Arabidopsis thaliana DEAD-box ATP-dependent RNA helicase 24 (RH24) [O22907]

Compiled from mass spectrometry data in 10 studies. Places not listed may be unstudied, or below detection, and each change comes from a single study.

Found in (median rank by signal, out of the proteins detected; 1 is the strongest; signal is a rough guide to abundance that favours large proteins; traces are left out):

  cell suspension culture: #2500 of 4800 (1 study)
  seedling: #3300 of 6300 (2 studies, 2500 to 4000)
  seed: #3700 of 7800 (1 study)
  whole plant: #4800 of 10000 (1 study)

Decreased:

  nitrogen starvation vs control with nitrogen [Arabidopsis thaliana Col-0 plants]: 2.3× (n=4)
  nitrogen starvation vs control with nitrogen, in atg7 knockout [Arabidopsis thaliana plants]: 2.6× (n=4)

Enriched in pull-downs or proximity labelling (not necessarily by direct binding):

  GBPL3-TurboID-3HA pull-down vs wild-type control pull-down [streptavidin pull-downs from biotin-treated 7-day-old Arabidopsis thaliana seedlings]: quantified only in GBPL3 bait (n=2)
  ACINUS-TurboID vs TurboID-YFP control [streptavidin pull-downs from 10-day-old Arabidopsis thaliana seedlings]: 4.4× (n=3)
  PININ-TurboID vs TurboID-YFP control [streptavidin pull-downs from 10-day-old Arabidopsis thaliana seedlings]: 4.8× (n=3)
  AHA-labelled click enrichment vs no-AHA control [click-enriched newly synthesized proteins from Arabidopsis thaliana seedlings]: 4.9× (n=4)
  ACINUS-VENUS-TurboID pull-down vs YFP-TurboID control pull-down [anti-GFP pull-downs from total extracts of 10-day-old Arabidopsis thaliana seedlings]: 3.4× (n=3)